# ASNS Asparagine synthetase [glutamine-hydrolyzing], Chlorocebus sabaeus [A0A0D9RKS7]

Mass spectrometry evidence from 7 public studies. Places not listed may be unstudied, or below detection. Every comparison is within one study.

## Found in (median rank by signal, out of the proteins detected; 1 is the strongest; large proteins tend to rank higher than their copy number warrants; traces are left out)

• Vero E6 cells (Chlorocebus sabaeus with Severe acute respiratory syndrome coronavirus 2) [#380 of 2900 (6 studies, 37 to 1700)]
• COS-7 cells [#1500 of 7900 (1 study)]
• Vero E6 cells [#1400 of 5100 (2 studies, 660 to 2100)]